# Pseudomonas aeruginosa Methylcrotonyl-CoA carboxylase, alpha-subunit (Biotin-containing) (liuD)

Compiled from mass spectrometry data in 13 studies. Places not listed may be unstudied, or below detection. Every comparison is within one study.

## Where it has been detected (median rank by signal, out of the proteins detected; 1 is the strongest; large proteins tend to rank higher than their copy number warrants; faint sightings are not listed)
* cultured cells — rank 330 of 2900 (10 studies, middle half 230 to 640)
* cultured cells (Pseudomonas aeruginosa with Pseudomonas phage phiKZ) — rank 1100 of 3000 (2 studies, 990 to 1300)
* cultured cells (Pseudomonas aeruginosa with Pseudomonas phage WCHPA-P1) — rank 1600 of 3400 (1 study)

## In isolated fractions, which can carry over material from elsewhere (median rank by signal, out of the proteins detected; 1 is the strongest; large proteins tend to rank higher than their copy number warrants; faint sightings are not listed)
* cultured cells, extracellular vesicles — rank 320 of 1200 (1 study)